## Daphnia magna APZ42_022784, Proteasome subunit alpha type

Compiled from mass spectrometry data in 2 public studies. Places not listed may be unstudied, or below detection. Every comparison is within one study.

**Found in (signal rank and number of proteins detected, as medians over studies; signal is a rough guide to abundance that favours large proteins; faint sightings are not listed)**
* gut | #610 of 5000 (1 study)
* whole organism | #530 of 2300 (1 study)
* whole body | #750 of 4400 (1 study)